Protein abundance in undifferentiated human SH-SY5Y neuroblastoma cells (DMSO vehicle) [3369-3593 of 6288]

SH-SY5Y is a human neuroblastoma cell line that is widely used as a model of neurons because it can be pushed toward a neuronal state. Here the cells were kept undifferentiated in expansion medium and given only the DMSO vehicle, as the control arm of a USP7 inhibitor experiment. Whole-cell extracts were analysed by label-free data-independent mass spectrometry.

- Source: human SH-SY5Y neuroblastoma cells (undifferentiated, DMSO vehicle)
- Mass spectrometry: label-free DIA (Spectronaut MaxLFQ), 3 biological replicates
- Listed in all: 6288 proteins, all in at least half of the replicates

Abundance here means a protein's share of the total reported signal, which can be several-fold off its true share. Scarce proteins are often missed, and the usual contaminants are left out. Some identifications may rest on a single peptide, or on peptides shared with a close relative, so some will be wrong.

SFSWAP: 11 ppm; PDP1: 11 ppm; HAGH: 11 ppm; ARAP3: 11 ppm; DPP7: 11 ppm; ZC3H7A: 11 ppm; ZFP91: 11 ppm; DAP: 11 ppm; ERCC1: 11 ppm; ZNF24: 11 ppm; PNISR: 11 ppm; RABGEF1: 11 ppm; LRRFIP2: 11 ppm; ANTXR2: 11 ppm; RNASET2: 11 ppm; DHX57: 11 ppm; MEF2D: 11 ppm; SCARF2: 11 ppm; NAT14: 11 ppm; TAF6L: 11 ppm; FOXK2: 11 ppm; PODXL: 11 ppm; ATP6V1F: 11 ppm; WIPF2: 11 ppm; ZKSCAN1: 11 ppm; FAM120B: 11 ppm.
SERPINB8: 11 ppm; RBBP9: 11 ppm; NAA20: 11 ppm; CADPS: 11 ppm; RBBP6: 11 ppm; FMNL3: 11 ppm; EXOC6: 11 ppm; EYA3: 11 ppm; TRIP11: 11 ppm; DCX: 11 ppm; EML3: 11 ppm; CERT1: 11 ppm; MED1: 11 ppm; NDUFS5: 11 ppm; SURF6: 11 ppm; POLR2G: 11 ppm; ARFIP2: 11 ppm; TEX264: 11 ppm; NOL9: 11 ppm; SLC30A9: 11 ppm; PACC1: 11 ppm; TTC28: 11 ppm; HERC2: 11 ppm; DCAKD: 11 ppm; COQ5: 11 ppm; RELCH: 11 ppm.
CIAO2A: 11 ppm; PPP1R12C: 11 ppm; RNF126: 11 ppm; ORC6: 11 ppm; HSDL1: 11 ppm; STX12: 11 ppm; L2HGDH: 11 ppm; SESTD1: 11 ppm; ACSF2: 11 ppm; MED12: 11 ppm; SMCR8: 11 ppm; WIPI2: 11 ppm; NOL11: 11 ppm; TMX4: 11 ppm; ATXN3: 11 ppm; GSPT2: 11 ppm; DDRGK1: 11 ppm; RCOR3: 11 ppm; POLD3: 11 ppm; GM2A: 11 ppm; TIMM8B: 11 ppm; BRD2: 11 ppm; DACH1: 11 ppm; RCOR2: 11 ppm; SRPK1: 11 ppm; CFAP45: 11 ppm.
KRI1: 11 ppm; TTC5: 11 ppm; MRPL55: 11 ppm; FAM20B: 11 ppm; MSI1: 11 ppm; DHRS4: 11 ppm; OSBPL1A: 11 ppm; ECI2: 11 ppm; GLE1: 11 ppm; UBL7: 11 ppm; ABCC1: 11 ppm; KEAP1: 11 ppm; STX4: 11 ppm; CNOT11: 11 ppm; MLLT1: 11 ppm; CAMK2G: 10 ppm; ECE1: 10 ppm; METTL16: 10 ppm; SNAP25: 10 ppm; RAF1: 10 ppm; VASN: 10 ppm; RAB11FIP1: 10 ppm; TPD52: 10 ppm; AKAP1: 10 ppm; CSNK1D: 10 ppm; AKT3: 10 ppm.
ARMCX3: 10 ppm; POLR2I: 10 ppm; RALBP1: 10 ppm; WDR5: 10 ppm; TMCO1: 10 ppm; CREBBP: 10 ppm; LCMT1: 10 ppm; LYPLA2: 10 ppm; TRAPPC8: 10 ppm; NUF2: 10 ppm; ZWILCH: 10 ppm; CCNH: 10 ppm; PARVB: 10 ppm; LIMD1: 10 ppm; GMDS: 10 ppm; NAPG: 10 ppm; PTPN2: 10 ppm; RAB23: 10 ppm; MRPS11: 10 ppm; KBTBD11: 10 ppm; DHX29: 10 ppm; MIER1: 10 ppm; IQGAP2: 10 ppm; YTHDF3: 10 ppm; EXD2: 10 ppm; VIPAS39: 10 ppm.
HSPA1L: 10 ppm; PPP1R13L: 10 ppm; COQ7: 10 ppm; RAMAC: 10 ppm; ZSWIM8: 10 ppm; CTSA: 10 ppm; CAMSAP2: 10 ppm; NAXE: 10 ppm; FKBP8: 10 ppm; SCAMP2: 10 ppm; BORCS7: 10 ppm; TERF2: 10 ppm; NFKB2: 10 ppm; TST: 10 ppm; RBMX2: 10 ppm; CCNB1: 10 ppm; PHACTR4: 10 ppm; AATF: 10 ppm; C11orf54: 10 ppm; GATA2: 10 ppm; VMA21: 10 ppm; NEBL: 10 ppm; OTUD7B: 10 ppm; MACROD1: 10 ppm; CDCA7L: 9.9 ppm; USP8: 9.9 ppm.
MRPL9: 9.9 ppm; ABHD12: 9.9 ppm; ALDH5A1: 9.9 ppm; MAP1LC3B2/MAP1LC3B: 9.9 ppm; WASHC3: 9.9 ppm; VPS13A: 9.9 ppm; HIKESHI: 9.9 ppm; CD99: 9.9 ppm; readthrough, Asparagine synthetase domain-containing protein 1 (U3KQP1): 9.9 ppm; GULP1: 9.9 ppm; CDCA5: 9.8 ppm; ASMTL: 9.8 ppm; PTP4A1: 9.8 ppm; CAMSAP1: 9.8 ppm; ABCB6: 9.8 ppm; RP9: 9.8 ppm; ANKLE2: 9.8 ppm; SMC6: 9.8 ppm; AS3MT: 9.8 ppm; NME3: 9.7 ppm; MPHOSPH8: 9.7 ppm; PLEKHO2: 9.7 ppm; NOVA1: 9.7 ppm; AMMECR1L: 9.7 ppm; BUB1B: 9.7 ppm; SERPINB1: 9.7 ppm.
METTL14: 9.7 ppm; readthrough, Glu-AdT subunit C (H0YIV9): 9.7 ppm; RALB: 9.7 ppm; EFS: 9.7 ppm; TCP11L1: 9.7 ppm; SDCBP: 9.7 ppm; DNM1: 9.6 ppm; DNASE2: 9.6 ppm; MORN1: 9.6 ppm; SMARCAL1: 9.6 ppm; UPF3B: 9.6 ppm; CCNK: 9.6 ppm; DCAF1: 9.6 ppm; TOR1B: 9.6 ppm; VTI1A: 9.6 ppm; RSL24D1: 9.6 ppm; PPIG: 9.6 ppm; GNAI3: 9.6 ppm; COMMD7: 9.6 ppm; NAXD: 9.6 ppm; EIF4ENIF1: 9.6 ppm; TDRKH: 9.5 ppm; PPIL2: 9.5 ppm; RWDD1: 9.5 ppm; ACSF3: 9.5 ppm; SNF8: 9.5 ppm.
UBE2G1: 9.5 ppm; DDX51: 9.5 ppm; GRK2: 9.5 ppm; SNIP1: 9.5 ppm; YIPF5: 9.5 ppm; MIEN1: 9.5 ppm; CDC45: 9.5 ppm; AKAP8L: 9.5 ppm; RPF2: 9.5 ppm; ARSB: 9.5 ppm; ARPP19: 9.5 ppm; VPS72: 9.5 ppm; COMMD1: 9.4 ppm; readthrough, Mitochondrial fission process protein 1 (H7C417): 9.4 ppm; COG6: 9.4 ppm; ERI1: 9.4 ppm; QSOX2: 9.4 ppm.